# Soluble proteins of Dinoroseobacter shibae outer membrane vesicles compared with soluble proteins of cells [1-152 of 913]

Dinoroseobacter shibae, a marine photoheterotroph of the Roseobacter group, constantly releases outer membrane vesicles that enclose periplasmic contents. The cultures were grown on succinate. Vesicles were purified from the culture supernatant, and cells were harvested from the same cultures. Soluble fractions of both were obtained after removing membranes by ultracentrifugation, then compared.

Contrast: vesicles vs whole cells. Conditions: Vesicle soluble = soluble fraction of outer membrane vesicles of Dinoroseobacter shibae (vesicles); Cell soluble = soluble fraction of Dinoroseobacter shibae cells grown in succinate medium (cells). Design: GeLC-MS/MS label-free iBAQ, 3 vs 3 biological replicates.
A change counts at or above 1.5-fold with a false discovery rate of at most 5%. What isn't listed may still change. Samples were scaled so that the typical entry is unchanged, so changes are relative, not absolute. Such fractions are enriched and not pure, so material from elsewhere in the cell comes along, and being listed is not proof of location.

Of 2289 proteins compared, 545 were higher and 368 lower in “Vesicle soluble” than in “Cell soluble”.

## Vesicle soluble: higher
  Dshi_0669 D-alanyl-D-alanine carboxypeptidase[Dinoroseobacter shibae DFL-12 DSM 16493] — 2100x, 3/3 agree
  Dshi_0068 lipoprotein[Dinoroseobacter shibae DFL-12 DSM 16493] — 910x, 3/3 agree
  Dshi_0022 DUF3011 domain-containing protein — 790x, 3/3 agree
  Dshi_3871 hemolysin-type calcium-binding repeat protein[Dinoroseobacter shibae DFL-12 DSM 16493] — 610x, 3/3 agree
  Dshi_3262 Chemotaxis protein — 580x, 3/3 agree
  Dshi_0142 penicillin-binding protein[Dinoroseobacter shibae DFL-12 DSM 16493] — 560x, 3/3 agree
  Dshi_3309 monofunctional biosynthetic peptidoglycan[Dinoroseobacter shibae DFL-12 DSM 16493] — 430x, 3/3 agree
  Dshi_2290 Uncharacterized protein — 400x, 3/3 agree
  Dshi_3281 putative endonuclease/exonuclease/phosphatase[Dinoroseobacter shibae DFL-12 DSM 16493] — 330x, 3/3 agree
  Dshi_1397 phospholipase/lecithinase/hemolysin-like[Dinoroseobacter shibae DFL-12 DSM 16493] — 320x, 3/3 agree
  Dshi_3378 flagellar hook-associated protein FlgK[Dinoroseobacter shibae DFL-12 DSM 16493] — 320x, 3/3 agree
  Dshi_2215 DUF481 domain-containing protein — 300x, 3/3 agree
  Dshi_2426 Peptidase S8/S53 domain-containing protein — 300x, 3/3 agree
  Dshi_2944 Extensin-like C-terminal domain-containing protein — 290x, 3/3 agree
  Dshi_0410 Uncharacterized protein — 280x, 3/3 agree
  ftsQ Cell division protein FtsQ — 280x, 3/3 agree
  Dshi_3377 flagellar hook-associated protein FlgL[Dinoroseobacter shibae DFL-12 DSM 16493] — 280x, 3/3 agree
  Dshi_3361 flagellin[Dinoroseobacter shibae DFL-12 DSM 16493] — 250x, 3/3 agree
  Dshi_1523 soluble aldose sugar dehydrogenase[Dinoroseobacter shibae DFL-12 DSM 16493] — 240x, 3/3 agree
  Dshi_2763 Hemolysin-type calcium-binding region — 240x, 3/3 agree
  Dshi_0808 MltA-interacting MipA family protein[Dinoroseobacter shibae DFL-12 DSM 16493] — 230x, 3/3 agree
  Dshi_3032 heparinase II/III family protein[Dinoroseobacter shibae DFL-12 DSM 16493] — 230x, 3/3 agree
  Dshi_4071 Uncharacterized protein — 230x, 3/3 agree
  Dshi_3496 ErfK/YbiS/YcfS/YnhG family protein[Dinoroseobacter shibae DFL-12 DSM 16493] — 220x, 3/3 agree
  Dshi_1622 putative hemolysin precursor[Dinoroseobacter shibae DFL-12 DSM 16493] — 210x, 3/3 agree
  Dshi_3872 hemolysin-type calcium-binding repeat protein[Dinoroseobacter shibae DFL-12 DSM 16493] — 210x, 3/3 agree
  Dshi_3025 OmpA/MotB domain protein[Dinoroseobacter shibae DFL-12 DSM 16493] — 210x, 3/3 agree
  Dshi_1590 porin[Dinoroseobacter shibae DFL-12 DSM 16493] — 210x, 3/3 agree
  Dshi_2375 VWFA domain-containing protein — 200x, 3/3 agree
  Dshi_3494 ErfK/YbiS/YcfS/YnhG family protein[Dinoroseobacter shibae DFL-12 DSM 16493] — 180x, 3/3 agree
  Dshi_3598 ErfK/YbiS/YcfS/YnhG family protein[Dinoroseobacter shibae DFL-12 DSM 16493] — 180x, 3/3 agree
  Dshi_3592 Cadherin domain-containing protein — 180x, 3/3 agree
  Dshi_3252 flagellar basal-body rod protein FlgG[Dinoroseobacter shibae DFL-12 DSM 16493] — 170x, 3/3 agree
  Dshi_2269 TadE family protein — 170x, 3/3 agree
  Dshi_1351 Lipoprotein — 170x, 3/3 agree
  Dshi_1167 peptidase M48 Ste24p[Dinoroseobacter shibae DFL-12 DSM 16493] — 170x, 3/3 agree
  Dshi_2268 TadE-like domain-containing protein — 160x, 3/3 agree
  Dshi_3402 neutral zinc metallopeptidase[Dinoroseobacter shibae DFL-12 DSM 16493] — 160x, 3/3 agree
  Dshi_3254 flagellar basal body L-ring protein[Dinoroseobacter shibae DFL-12 DSM 16493] — 160x, 3/3 agree
  Dshi_0020 putative transcriptional regulator[Dinoroseobacter shibae DFL-12 DSM 16493] — 160x, 3/3 agree
  Dshi_0128 Uncharacterized protein — 160x, 3/3 agree
  Dshi_1571 Lipoprotein — 150x, 3/3 agree
  Dshi_3859 Lipoprotein — 150x, 3/3 agree
  Dshi_1299 OmpW family protein[Dinoroseobacter shibae DFL-12 DSM 16493] — 140x, 3/3 agree
  Dshi_1483 Lipoprotein — 140x, 3/3 agree
  Dshi_3077 Uncharacterized protein — 130x, 3/3 agree
  Dshi_1112 peptidoglycan-associated lipoprotein[Dinoroseobacter shibae DFL-12 DSM 16493] — 130x, 3/3 agree
  Dshi_0056 LPS-assembly lipoprotein — 130x, 3/3 agree
  Dshi_1122 tetratricopeptide region[Dinoroseobacter shibae DFL-12 DSM 16493] — 130x, 3/3 agree
  Dshi_3358 protein of unknown function DUF1217[Dinoroseobacter shibae DFL-12 DSM 16493] — 120x, 3/3 agree
  Dshi_3607 ErfK/YbiS/YcfS/YnhG family protein[Dinoroseobacter shibae DFL-12 DSM 16493] — 120x, 3/3 agree

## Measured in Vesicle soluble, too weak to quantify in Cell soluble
  Dshi_3468 peptide methionine sulfoxide reductase[Dinoroseobacter shibae DFL-12 DSM 16493] — 3/3 replicates
  Dshi_0412 beta-Ig-H3/fasciclin[Dinoroseobacter shibae DFL-12 DSM 16493] — 3/3 replicates
  Dshi_0771 DoxX family protein[Dinoroseobacter shibae DFL-12 DSM 16493] — 3/3 replicates
  Dshi_2450 Transporter — 3/3 replicates
  Dshi_3248 flagellar basal-body rod protein FlgC[Dinoroseobacter shibae DFL-12 DSM 16493] — 3/3 replicates
  Dshi_2677 lipolytic protein[Dinoroseobacter shibae DFL-12 DSM 16493] — 3/3 replicates
  Dshi_1404 branched-chain amino acid ABC transporter[Dinoroseobacter shibae DFL-12 DSM 16493] — 3/3 replicates
  Dshi_2400 Cell wall hydrolase SleB domain-containing protein — 3/3 replicates
  Dshi_3247 flagellar basal-body rod protein FlgB[Dinoroseobacter shibae DFL-12 DSM 16493] — 3/3 replicates
  Dshi_3186 nitric oxide reductase D protein[Dinoroseobacter shibae DFL-12 DSM 16493] — 3/3 replicates
  Dshi_2614 Arginine transporter — 3/3 replicates
  Dshi_1393 Lipid A 3-O-deacylase-related protein — 3/3 replicates
  Dshi_2077 Zn-dependent hydrolase — 3/3 replicates
  Dshi_1013 apolipoprotein N-acyltransferase[Dinoroseobacter shibae DFL-12 DSM 16493] — 3/3 replicates
  Dshi_3136 putative lipoprotein[Dinoroseobacter shibae DFL-12 DSM 16493] — 3/3 replicates

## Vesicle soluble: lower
  Dshi_0035 thioredoxin domain protein[Dinoroseobacter shibae DFL-12 DSM 16493] — 59x, 3/3 agree
  Dshi_0521 methylthioribose-1-phosphate isomerase[Dinoroseobacter shibae DFL-12 DSM 16493] — 46x, 3/3 agree
  Dshi_0172 precorrin-8X methylmutase[Dinoroseobacter shibae DFL-12 DSM 16493] — 45x, 2/2 agree
  Dshi_2691 putative hydroxyacylglutathione hydrolase[Dinoroseobacter shibae DFL-12 DSM 16493] — 41x, 2/2 agree
  Dshi_1966 dihydrolipoyl dehydrogenase[Dinoroseobacter shibae DFL-12 DSM 16493] — 37x, 3/3 agree
  Dshi_3656 relaxase/mobilization nuclease family protein[Dinoroseobacter shibae DFL-12 DSM 16493] — 36x, 2/2 agree
  Dshi_2886 dihydrolipoyl dehydrogenase[Dinoroseobacter shibae DFL-12 DSM 16493] — 36x, 3/3 agree
  Dshi_1381 amidohydrolase 3[Dinoroseobacter shibae DFL-12 DSM 16493] — 34x, 3/3 agree
  Dshi_0820 alpha/beta hydrolase fold protein[Dinoroseobacter shibae DFL-12 DSM 16493] — 33x, 3/3 agree
  Dshi_2226 glutamine synthetase family protein[Dinoroseobacter shibae DFL-12 DSM 16493] — 33x, 2/2 agree
  Dshi_2444 4-hydroxythreonine-4-phosphate dehydrogenase[Dinoroseobacter shibae DFL-12 DSM 16493] — 32x, 2/2 agree
  Dshi_3094 dihydroorotase[Dinoroseobacter shibae DFL-12 DSM 16493] — 30x, 3/3 agree
  Dshi_1612 putative phosphatase[Dinoroseobacter shibae DFL-12 DSM 16493] — 30x, 2/2 agree
  Dshi_1002 cystathionine gamma-synthase[Dinoroseobacter shibae DFL-12 DSM 16493] — 28x, 2/2 agree
  Dshi_3047 2-hydroxy-3-oxopropionate reductase[Dinoroseobacter shibae DFL-12 DSM 16493] — 26x, 3/3 agree
  Dshi_1265 inositol 2-dehydrogenase[Dinoroseobacter shibae DFL-12 DSM 16493] — 25x, 2/2 agree
  Dshi_1223 aminopeptidase N[Dinoroseobacter shibae DFL-12 DSM 16493] — 25x, 3/3 agree
  Dshi_2088 putative histidinol aminotransferase[Dinoroseobacter shibae DFL-12 DSM 16493] — 24x, 3/3 agree
  Dshi_1396 acetyl-CoA carboxylase[Dinoroseobacter shibae DFL-12 DSM 16493] — 24x, 3/3 agree
  Dshi_0363 DNA mismatch repair protein MutL[Dinoroseobacter shibae DFL-12 DSM 16493] — 23x, 2/2 agree
  Dshi_2538 Fumarylacetoacetase-like C-terminal domain-containing protein — 20x, 3/3 agree
  Dshi_2086 carbon monoxide dehydrogenase large chain[Dinoroseobacter shibae DFL-12 DSM 16493] — 20x, 3/3 agree
  Dshi_3989 relaxase/mobilization nuclease family protein[Dinoroseobacter shibae DFL-12 DSM 16493] — 20x, 2/2 agree
  Dshi_3448 DNA polymerase III subunit epsilon[Dinoroseobacter shibae DFL-12 DSM 16493] — 19x, 2/2 agree
  Dshi_2650 Methyltransferase — 19x, 3/3 agree
  Dshi_1986 monomeric isocitrate dehydrogenase[Dinoroseobacter shibae DFL-12 DSM 16493] — 18x, 3/3 agree
  Dshi_1574 nitrogen assimilation regulator receiver[Dinoroseobacter shibae DFL-12 DSM 16493] — 18x, 3/3 agree
  miaB tRNA-2-methylthio-N(6)-dimethylallyladenosine synthase — 17x, 3/3 agree
  Dshi_2721 putative metallopeptidase[Dinoroseobacter shibae DFL-12 DSM 16493] — 17x, 3/3 agree
  Dshi_1202 heat shock protein DnaJ domain protein[Dinoroseobacter shibae DFL-12 DSM 16493] — 17x, 2/2 agree
  Dshi_1366 aminotransferase class-III[Dinoroseobacter shibae DFL-12 DSM 16493] — 17x, 3/3 agree
  Dshi_1057 L-carnitine dehydratase/bile acid-inducible[Dinoroseobacter shibae DFL-12 DSM 16493] — 16x, 2/2 agree
  Dshi_3499 SAM-dependent methyltransferase[Dinoroseobacter shibae DFL-12 DSM 16493] — 16x, 2/2 agree
  Dshi_3301 branched-chain amino acid aminotransferase[Dinoroseobacter shibae DFL-12 DSM 16493] — 16x, 3/3 agree
  Dshi_3152 Putative hydro-lyase Dshi_3152 — 16x, 2/2 agree
  Dshi_1075 protein of unknown function DUF1476[Dinoroseobacter shibae DFL-12 DSM 16493] — 15x, 2/2 agree
  Dshi_1918 putative modification methylase[Dinoroseobacter shibae DFL-12 DSM 16493] — 15x, 3/3 agree
  Dshi_3435 aminoglycoside phosphotransferase[Dinoroseobacter shibae DFL-12 DSM 16493] — 15x, 3/3 agree
  Dshi_3236 carbonate anhydratase[Dinoroseobacter shibae DFL-12 DSM 16493] — 15x, 3/3 agree
  Dshi_1632 cysteine desulfurase[Dinoroseobacter shibae DFL-12 DSM 16493] — 15x, 2/2 agree
  Dshi_2126 creatinase[Dinoroseobacter shibae DFL-12 DSM 16493] — 15x, 2/2 agree
  Dshi_1641 DUF1330 domain-containing protein — 15x, 3/3 agree
  rpsF Small ribosomal subunit protein bS6 — 15x, 3/3 agree
  Dshi_1682 glucose-6-phosphate isomerase[Dinoroseobacter shibae DFL-12 DSM 16493] — 14x, 3/3 agree
  Dshi_0143 nitrogen regulatory protein P-II[Dinoroseobacter shibae DFL-12 DSM 16493] — 14x, 3/3 agree
  Dshi_2896 FAD-binding oxidoreductase/transferase[Dinoroseobacter shibae DFL-12 DSM 16493] — 14x, 2/2 agree
  Dshi_0659 oxygen-independent coproporphyrinogen III[Dinoroseobacter shibae DFL-12 DSM 16493] — 14x, 3/3 agree
  Dshi_2438 putative amidohydrolase 2[Dinoroseobacter shibae DFL-12 DSM 16493] — 14x, 2/2 agree
  gcvP Glycine dehydrogenase (decarboxylating) — 14x, 3/3 agree
  Dshi_0520 5-methylthioribose kinase[Dinoroseobacter shibae DFL-12 DSM 16493] — 13x, 2/2 agree
  Dshi_2410 trans-sulfuration enzyme family protein[Dinoroseobacter shibae DFL-12 DSM 16493] — 13x, 3/3 agree

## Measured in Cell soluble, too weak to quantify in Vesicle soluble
  Dshi_4223 ferritin Dps family protein[Dinoroseobacter shibae DFL-12 DSM 16493] — 3/3 replicates
  Dshi_3649 DUF4177 domain-containing protein — 3/3 replicates
  Dshi_3839 ferritin Dps family protein[Dinoroseobacter shibae DFL-12 DSM 16493] — 3/3 replicates
  Dshi_2966 3-methyl-2-oxobutanoate[Dinoroseobacter shibae DFL-12 DSM 16493] — 3/3 replicates
  Dshi_1961 Carrier domain-containing protein — 3/3 replicates
  Dshi_0072 serine-protein kinase[Dinoroseobacter shibae DFL-12 DSM 16493] — 3/3 replicates
  Dshi_0009 cold-shock DNA-binding domain protein[Dinoroseobacter shibae DFL-12 DSM 16493] — 3/3 replicates
  Dshi_2320 aminomethyltransferase[Dinoroseobacter shibae DFL-12 DSM 16493] — 3/3 replicates
  rpmE Large ribosomal subunit protein bL31 — 3/3 replicates
  Dshi_2684 putative transthyretin-like protein[Dinoroseobacter shibae DFL-12 DSM 16493] — 3/3 replicates
  Dshi_1100 ribosomal L11 methyltransferase[Dinoroseobacter shibae DFL-12 DSM 16493] — 3/3 replicates
  gatC Aspartyl/glutamyl-tRNA(Asn/Gln) amidotransferase subunit C — 3/3 replicates
  Dshi_2025 D-lyxose ketol-isomerase — 3/3 replicates
  Dshi_1154 Sulfite reductase — 3/3 replicates
  Dshi_3201 putative endoribonuclease L-PSP family protein[Dinoroseobacter shibae DFL-12 DSM 16493] — 3/3 replicates
  Dshi_3290 VOC domain-containing protein — 3/3 replicates
  Dshi_0070 hemimethylated DNA binding protein[Dinoroseobacter shibae DFL-12 DSM 16493] — 3/3 replicates
  Dshi_1628 UPF0145 protein[Dinoroseobacter shibae DFL-12 DSM 16493] — 3/3 replicates
  Dshi_3205 hydroxyisourate hydrolase[Dinoroseobacter shibae DFL-12 DSM 16493] — 3/3 replicates
  Dshi_1050 ChrR-like cupin domain-containing protein — 3/3 replicates
  Dshi_3325 serine--glyoxylate aminotransferase[Dinoroseobacter shibae DFL-12 DSM 16493] — 3/3 replicates
  ureB Urease subunit beta — 3/3 replicates
  Dshi_1847 Nitrile hydratase beta subunit-like N-terminal domain-containing protein — 3/3 replicates
  Dshi_0715 protein of unknown function DUF465[Dinoroseobacter shibae DFL-12 DSM 16493] — 3/3 replicates
  Dshi_3436 nucleotidyl transferase[Dinoroseobacter shibae DFL-12 DSM 16493] — 3/3 replicates
  Dshi_3404 HMA domain-containing protein — 3/3 replicates
  Dshi_0025 transcriptional activator anti-ECFsigma factor[Dinoroseobacter shibae DFL-12 DSM 16493] — 3/3 replicates
  Dshi_3330 formyl-CoA transferase[Dinoroseobacter shibae DFL-12 DSM 16493] — 3/3 replicates
  Dshi_1159 Hedgehog/Intein (Hint) domain-containing protein — 3/3 replicates
  Dshi_4025 Conserved hypothetical memebrane protein — 3/3 replicates
  Dshi_2349 putative iron-binding protein iscA[Dinoroseobacter shibae DFL-12 DSM 16493] — 3/3 replicates
  Dshi_2715 putative ATP-dependent RNA helicase[Dinoroseobacter shibae DFL-12 DSM 16493] — 3/3 replicates
  Dshi_0670 haloacid dehalogenase domain protein hydrolase[Dinoroseobacter shibae DFL-12 DSM 16493] — 3/3 replicates
  Dshi_3543 Uncharacterized protein — 3/3 replicates
  Dshi_2712 putative phosphatidylethanolamine[Dinoroseobacter shibae DFL-12 DSM 16493] — 3/3 replicates

Proteins that act on the cell wall are higher in vesicles: a D-alanyl-D-alanine carboxypeptidase, a penicillin-binding protein, a peptidoglycan glycosyltransferase, an L,D-transpeptidase-family protein and the divisome protein FtsQ. Flagellar proteins, secreted hemolysin-type repeat proteins and outer membrane proteins are also higher. Cytoplasmic enzymes of amino acid, cofactor and central metabolism are lower, and the Dps ferritin-family DNA-protection proteins were not detected in vesicles. Outer membrane proteins in this fraction show that the vesicle soluble fraction still contains some membrane material.